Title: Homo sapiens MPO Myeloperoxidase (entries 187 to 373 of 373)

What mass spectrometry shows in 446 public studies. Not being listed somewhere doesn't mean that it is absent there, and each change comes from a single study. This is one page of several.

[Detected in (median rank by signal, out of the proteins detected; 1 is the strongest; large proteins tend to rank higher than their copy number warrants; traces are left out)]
- mitral valve: #1200 of 3000 (1 study)
- infrarenal aorta: #1100 of 2300 (1 study)
- placenta: #1100 of 2000 (2 studies, 960 to 1200)
- skeletal muscle: #1700 of 4400 (4 studies, 250 to 2600)
- hepatocytes: #1500 of 3300 (5 studies, 1100 to 2900)
- granulosa cells: #1900 of 5700 (1 study)
- pancreatic neuroendocrine neoplasm: #2200 of 7000 (1 study)
- gingiva: #990 of 1400 (1 study)
- lymph node: #1200 of 2000 (1 study)
- thyroid gland: #1700 of 4100 (2 studies, 1500 to 1900)
- left ventricle myocardium: #1400 of 2800 (1 study)
- left atrial appendage: #1300 of 2200 (1 study)
- synovial membrane: #2300 of 7000 (1 study)
- visceral adipose tissue: #1400 of 2500 (1 study)
- adrenal gland: #2500 of 6900 (2 studies, 1300 to 3600)
- colon mucosa: #2100 of 4600 (2 studies, 1800 to 2400)
- pancreatic islets: #2700 of 6900 (1 study)
- femoral artery: #2000 of 3600 (1 study)
- kidney tubulointerstitium: #2800 of 6800 (1 study)
- left ventricle: #2400 of 5000 (5 studies, 1700 to 4300)
- heart: #2300 of 4300 (2 studies, 2200 to 2300)
- interventricular septum: #2600 of 5400 (1 study)
- testis: #2700 of 5700 (1 study)
- breast tumor: #2100 of 3200 (5 studies, 350 to 3400)
- aortic valve: #2300 of 3800 (1 study)
- cartilage chondrocytes: #2000 of 3100 (1 study)
- paraganglioma: #2300 of 3500 (1 study)
- right atrium: #2900 of 5200 (2 studies, 2800 to 2900)
- left atrium: #2900 of 5300 (1 study)
- soleus muscle: #3100 of 5800 (1 study)
- right atrial appendage: #2700 of 3900 (1 study)
- transplanted colon organoids: #3500 of 6700 (1 study)
- Ewing sarcoma xenograft tumors (Homo sapiens with Mus musculus): #3300 of 5600 (1 study)
- CA1 region of hippocampus: #3200 of 5300 (1 study)
- kidney cortex: #3600 of 6200 (1 study)
- perirhinal cortex: #3200 of 4900 (1 study)
- lentoid bodies: #4400 of 8700 (1 study)
- kidney tubules: #3300 of 5000 (1 study)
- cerebral cortex: #3600 of 5500 (1 study)
- PC-3 cells: #4700 of 9000 (1 study)
- jejunal enteroids: #4200 of 6700 (1 study)
- anterior lens capsule: #3800 of 5500 (1 study)
- KBM-7 cells: #4800 of 7500 (1 study)
- jejunal mucosa: #4400 of 6400 (1 study)
- colon organoids: #5100 of 7500 (1 study)

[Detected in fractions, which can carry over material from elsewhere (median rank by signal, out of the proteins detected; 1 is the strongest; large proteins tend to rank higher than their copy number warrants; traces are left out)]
- PLB-985 cells, extracellular vesicles (Homo sapiens with Aspergillus fumigatus): #1 of 1500 (1 study)
- PLB-985 cells, extracellular vesicles: #1 of 1500 (1 study)
- HL-60 cells, SMA-resistant membranes: #1 of 1400 (1 study)
- neutrophils, neutrophil extracellular traps: #4 of 400 (2 studies, 2 to 6)
- saliva, extracellular vesicles: #15 of 660 (3 studies, 11 to 37)
- dental calculus, insoluble fraction (microbial community with Homo sapiens): #11 of 290 (1 study)
- neutrophils, culture medium: #6 of 45 (1 study)
- HL-60 cells, culture medium: #10 of 110 (1 study)
- seminal plasma, extracellular vesicles: #34 of 720 (1 study)
- salivary pellicle, 3-min pellicle: #25 of 350 (1 study)
- hemodialysis filter membrane eluate, eluate: #50 of 1000 (1 study)
- bronchoalveolar lavage fluid, depleted of abundant proteins: #64 of 1700 (1 study)
- neutrophils, cytosol: #62 of 980 (2 studies, 56 to 69)
- salivary pellicle, pellicle: #43 of 450 (1 study)
- red blood cells, membranes: #51 of 440 (1 study)
- bone marrow, extracellular vesicles: #75 of 950 (1 study)
- lung, insoluble fraction: #93 of 1400 (1 study)
- leukocyte- and platelet-rich fibrin, culture medium: #87 of 900 (1 study)
- HL-60 cells, nucleus: #120 of 1600 (2 studies, 11 to 220)
- circulating angiogenic cells, culture medium: #98 of 1100 (1 study)
- aortic valve, extracellular vesicles: #97 of 900 (1 study)
- CD14+ monocytes, cell surface: #79 of 500 (1 study)
- glomerulus, extracellular matrix-enriched fraction: #160 of 1100 (1 study)
- stomach, ultrafiltrate below 10 kDa: #210 of 1700 (1 study)
- lung, extracellular vesicles: #220 of 1800 (1 study)
- liver, RIPA-soluble fraction: #250 of 2200 (1 study)
- MCF7 cells, extracellular vesicles: #280 of 2600 (1 study)
- appendix, lysosome-enriched fraction: #250 of 2100 (1 study)
- lung, soluble fraction: #270 of 2300 (1 study)
- liver, low-speed pellet: #350 of 3600 (1 study)
- liver, microsomes: #360 of 3800 (1 study)
- omentum, extracellular matrix: #160 of 730 (1 study)
- stomach, ultrafiltrate fraction (<10 kDa): #120 of 410 (1 study)
- breast adipose tissue, extracellular vesicles: #290 of 2300 (1 study)
- blood, depleted of abundant proteins: #180 of 710 (1 study)
- urine, extracellular vesicles: #240 of 1300 (2 studies, 140 to 340)
- wound fluid, peptide fraction (<30 kDa filtrate): #220 of 840 (1 study)
- ascites, extracellular vesicles: #330 of 1600 (2 studies, 200 to 460)
- plasma cells, cell surface: #520 of 3500 (1 study)
- placenta, extracellular matrix: #300 of 1100 (1 study)
- blood plasma, depleted of abundant proteins: #450 of 2200 (5 studies, 200 to 640)
- brain microvessels, microvessels: #400 of 1600 (1 study)
- MOLM-13 cells, mitochondria: #480 of 2100 (1 study)
- skin, amyloid fibril extract: #470 of 1900 (1 study)
- white matter, extracellular vesicles: #800 of 3500 (1 study)
- metastatic melanoma tissue, extracellular vesicles: #1200 of 6000 (1 study)
- angular gyrus, sarkosyl-insoluble fraction: #1400 of 7500 (1 study)
- cerebral cortex, microvessels: #1400 of 6100 (1 study)

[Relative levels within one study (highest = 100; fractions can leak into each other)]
- Kupffer cells 100, hepatocytes 1, hepatic stellate cells 1
- HL-60 cells 100, PLB-985 cells 71, Kasumi-1 cells 68, ME-1 cells 55, down to U-937 cells 1
- NALL-1 cells 100, COG-LL-394h cells 59, REH cells 44, MHH-CALL-4 cells 26, down to MOLT-16 cells 2
- stromal vascular fraction 100, white adipose tissue 12, adipocytes 2
- NOMO-1 cells 100, K562 cells 6, MOLM-16 cells 2
- distal colon 100, proximal colon 47, terminal ileum 2

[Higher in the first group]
- extracellular vesicles isolated from human amniotic fluid | term vs second trimester gestation | 12x (n=6)
- angular gyrus of human brain, sarkosyl-insoluble fraction | Alzheimer's disease vs age-matched controls | 1.8x (n=44)
- ascending colon biopsies from pediatric patients | Crohn's disease affected area vs control | 21x (n=32)
- ascending colon biopsies from pediatric patients | ulcerative colitis affected area vs control | 30x (n=30)
- ascending colon biopsies from pediatric patients | Crohn's disease affected area vs non-affected area | 7.5x (n=32)
- ascending colon biopsies from pediatric patients | ulcerative colitis affected area vs non-affected area | 56x (n=9)
- sorted CD14++CD16- classical blood monocytes of adults | ARDS vs healthy control | 5.5x (n=4)
- large extracellular vesicles isolated from blood plasma of healthy adults | 7 days storage vs immediate processing, citrate tube | 6.3x (n=3)
- serum of patients undergoing elective major surgery | end of surgery vs before surgery | 1.8x (n=20)
- serum of patients undergoing elective major surgery | first postoperative day vs before surgery | 2.4x (n=20)
- extracellular vesicles isolated from human serum | tuberculosis at diagnosis vs the same cases at baseline | 1.5x (n=16)
- human carotid artery tissue | complicated lesion vs atheromatous plaque | quantified only in complicated lesion (n=5)
- human carotid artery tissue | complicated lesion vs healthy artery | quantified only in Complicated lesion (n=5)
- human carotid artery tissue | complicated lesion vs atheromatous plaque | quantified only in Complicated lesion (n=5)
- cerebrospinal fluid from human patients | subarachnoid hemorrhage vs control | 2.3x (n=4)
- formalin-fixed paraffin-embedded tissue from colorectal cancer patients | primary colorectal cancer tumour vs normal colon tissue | 7x (n=16)
- colon tissue of patients with metastatic colorectal cancer | primary colorectal carcinoma vs normal adjacent mucosa | 4.1x (n=4)
- colon tissue from colorectal cancer patients | colorectal cancer tumor vs adjacent normal tissue | 5.1x (n=45)
- colon mucosa from surgical resections of humans | inflamed Crohn's disease vs non-IBD control | 44x (n=8)
- colorectal carcinoma tissue vs colorectal adenoma tissue | colorectal cancer vs adenoma | 4.3x (n=30)
- colorectal adenocarcinoma tissue of colorectal cancer patients vs colonic mucosa of colorectal cancer patients | colorectal adenocarcinoma vs matched benign colonic mucosa | 39x (n=15)
- pan-cytokeratin-positive keratinocytes laser-microdissected from FFPE skin biopsies of people | toxic epidermal necrolysis vs healthy skin | 1.9x (n=5)
- frontal cortex tissue homogenates from human donors | cerebral amyloid angiopathy vs non-demented controls (Braak 0-3) | 1.8x (n=5)
- CD34-positive hematopoietic stem cells from mobilized peripheral blood of healthy donors, expanded in vitro | 14 days on 2D polystyrene vs day 0 | 3.2x (n=4)
- CD34-positive hematopoietic stem cells from mobilized peripheral blood of healthy donors, expanded in vitro | 14 days on 3D PDMS scaffolds vs day 0 | 2.6x (n=4)
- ileal biopsies from patients with Crohn's disease | ulcer edge vs paired non-involved tissue | 2.5x (n=8)
- infrarenal abdominal aorta tissue from human adults | aneurysm tissue without thrombus vs control aorta | 31x (n=5)
- intestinal biopsies (ileum or colon) from newly diagnosed, treatment-naive patients and healthy controls | Crohn's disease vs healthy control | 30x (n=67)
- formalin-fixed paraffin-embedded kidney transplant biopsies from patients | polyomavirus BK nephropathy vs stable graft function control | quantified only in BK nephropathy (n=5, technical repeats)
- RIPA-insoluble protein fraction of human liver tissue | severe alcohol-related hepatitis vs healthy liver | 24x (n=11)
- RIPA-insoluble protein fraction of human liver tissue | severe alcohol-related hepatitis vs alcohol-related cirrhosis | 32x (n=11)
- airway cells laser-microdissected from human lung tissue sections | fibrotic honeycomb airways vs non-fibrotic control airways | 8.4x (n=6)
- WHO grade I meningioma tumour tissue from patients | formalin-fixed paraffin-embedded vs fresh frozen preservation | 3.7x (n=8)
- human MOLM-13 acute myeloid leukemia cells | 0.5 µM decitabine vs untreated | 7.6x (n=4)
- human MOLM-13 acute myeloid leukemia cells | 0.5 µM azacytidine vs untreated | 6.9x (n=4)
- human MOLM-14 acute myeloid leukemia cells | 100 nM crenolanib vs DMSO control | 1.3x (n=3)
- in vitro polarized macrophages derived from blood monocytes of healthy donors | M1 polarization (LPS + IFN-gamma) vs M2 polarization (IL-4 + IL-13) | 140x (n=3)
- formalin-fixed paraffin-embedded pancreas tissue from people | pancreatic ductal adenocarcinoma vs normal | 8.2x (n=9)
- skin biopsies of human volunteers | skin incision vs contralateral non-incised skin | 24x (n=21)
- full-thickness skin biopsies from leg wounds of healthy older adults | 2 days after wounding vs 1 day after wounding | 4.9x (n=14)
- full-thickness skin biopsies from leg wounds of healthy older adults | 7 days after wounding vs 1 day after wounding | 3x (n=14)
- sonicate fluid from arthroplasty components removed at revision surgery from people | periprosthetic joint infection vs non-infectious arthroplasty failure | 8x (n=24)
- postoperative abdominal drain fluid from patients after pancreatic surgery | postoperative leakage vs no leakage, day 3 after surgery | 2.9x (n=14)
- PMA-differentiated human THP-1 macrophages | MVA infection (12 h) vs mock-infected (12 h) | 1.8x (n=2)
- PMA-differentiated human THP-1 macrophages | MVA infection with cytosine arabinoside (12 h) vs mock-infected (12 h) | 2.7x (n=2)
- tissue-engineered human veins | reconditioning with whole blood vs decellularized | 2.7x (n=15)

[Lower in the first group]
- adrenal gland tissue from children | adrenocortical tumour vs normal adrenal tissue | 2.6x (n=32)
- human acute myeloid leukemia cells sorted by cell-cycle state | quiescent (G0) vs cycling (G1) | 4.5x (n=3)
- surgically resected breast tissue from patients with triple-negative breast cancer | triple-negative breast tumor vs matched adjacent non-tumor tissue | 3.2x (n=9)
- pan-cytokeratin-positive keratinocytes laser-microdissected from FFPE skin biopsies of people | DRESS vs healthy skin | 1.6x (n=5)
- human HL-60 clone 15 cells | sodium butyrate plus IL-5 (5 days) vs undifferentiated | 1.5x (n=4)
- human jejunal enteroids derived from adult stem cells | apical-out suspension culture vs Matrigel culture, both in differentiation medium for 6 days | 2.7x (n=4)
- left ventricular myocardial tissue of human adults | aortic valve stenosis vs mitral valve regurgitation | 3.1x (n=17)
- liver tissue from patients with hepatocellular carcinoma | hepatocellular carcinoma tumor vs adjacent non-tumor tissue | 3.8x (n=124)
- fresh-frozen tumour tissue from patients with liver or bile duct cancers | hepatocellular carcinoma vs intrahepatic cholangiocarcinoma on normal liver | 6.7x (n=6)
- liver tissue of hepatocellular carcinoma patients | hepatocellular carcinoma tumor vs matched adjacent non-tumor tissue | 6.1x (n=8)
- monocyte-derived myeloid cells from healthy human blood donors vs monocytes from healthy human blood donors | M1 macrophages vs monocytes | 290x (n=3)
- monocyte-derived myeloid cells from healthy human blood donors vs monocytes from healthy human blood donors | M2 macrophages vs monocytes | 440x (n=3)
- mitochondria isolated from COX4I1-knockout human MOLM-13 leukemia cells | wild-type COX4I1 cDNA vs empty vector | 2.2x (n=3)
- extracellular vesicles secreted by human MOLM-14 acute myeloid leukemia cells | 100 nM crenolanib vs DMSO control | 2.6x (n=3)
- extracellular vesicles secreted by human MOLM-14 acute myeloid leukemia cells | 10 nM crenolanib plus 50 nM HPI-1 vs DMSO control | 2.3x (n=3)
- monocyte-derived myeloid cells from healthy human blood donors | CAF-induced MDSC vs immature dendritic cells | 17x (n=3)
- erythrocyte membrane vesicles extruded from ghosts of human donor erythrocytes | blood frozen at -80 °C for 21 days vs fresh, extruded vesicles | 4.4x (n=3)
- stimulated whole saliva pooled from healthy adult volunteers | pasteurization (65 C, 30 min) vs non-processed | 28x (n=3)
- sputum of adults and adolescents | primary ciliary dyskinesia vs cystic fibrosis before therapy | 2x (n=29)
- sputum of people with cystic fibrosis | ELX/TEZ/IVA treatment vs baseline before treatment | 1.8x (n=23)
- culture supernatant of human THP-1 cells | TNF plus cycloheximide (4 h) vs before treatment | 4x (n=4)
- culture supernatant of human THP-1 cells | TNF plus cycloheximide (24 h) vs before treatment | 19x (n=4)
- PMA-differentiated human THP-1 macrophages vs human THP-1 cells | PMA-differentiated M0 macrophages vs undifferentiated THP-1 monocytes | 5.8x (n=3)
- PMA-differentiated human THP-1 macrophages | M2-like polarization (IL-4 + IL-13) vs M0 macrophages | 2.8x (n=3)
- human U937 promonocytic cells | prostratin vs untreated | 2.2x (n=3)
- decalcified lumbar vertebral cancellous bone from human cadavers | osteoblastic vs osteolytic prostate cancer bone metastasis | 2.6x (n=14)

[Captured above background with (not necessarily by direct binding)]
- human cerebrospinal fluid peptides in the flow-through of mixed-mode anion exchange glycopeptide enrichment | nanoparticle set A enrichment vs no nanoparticles | 31x (n=2)
- human cerebrospinal fluid peptides in the flow-through of mixed-mode anion exchange glycopeptide enrichment | nanoparticle set B enrichment vs no nanoparticles | 7x (n=2)
- photo-affinity probe pull-downs from human HL-60 cells | probe OXS008450 (5 uM) pull-down vs DMSO vehicle | 4.2x (n=3)
- anti-MPO immunoprecipitates from nuclei of human umbilical vein endothelial cells (HUVEC) | anti-MPO pull-down after 1 ug/ml MPO for 8 h vs anti-MPO pull-down from untreated cells | quantified only in MPO 8 h (n=3)

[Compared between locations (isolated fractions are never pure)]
- Homo sapiens extracellular vesicles | adipocyte-fraction EVs vs stromal vascular fraction EVs | 3.7x lower (n=11)
- Homo sapiens | primary adipocytes vs stromal vascular fraction | 42x lower (n=7)
- Homo sapiens ascites | EV-rich SEC fraction vs bulk protein SEC fraction | 4x higher (n=12)
- archival FFPE triple-negative breast cancer tissue, laser-microdissected cellular neighborhoods | immune-enriched vs tumor-enriched cellular neighborhood | 32x higher (n=4)
- Homo sapiens CD4+ T cells | nucleus vs cytosol, resting cells | 1.6x higher (n=3)
- cortical brain tissue of healthy adult humans | isolated cerebral vessels vs bulk cortical tissue | 15x higher (n=4)
- Homo sapiens | hepatic stellate cells vs hepatocytes | 34x lower (n=3)
- Homo sapiens | low-density vs normal-density neutrophils, both from G-CSF-treated donors | 1.5x lower (n=6)
- laser-microdissected formalin-fixed paraffin-embedded lung sections from people with idiopathic pulmonary fibrosis | blood vessels vs alveoli | 2.9x lower (n=3)
- Homo sapiens | monocytes vs CD8+ T cells | 170x higher (n=4)
- Homo sapiens | skull vs vertebra | 1.6x lower (n=15)
- Homo sapiens | whole adipose tissue vs stromal vascular fraction | 8.1x lower (n=7)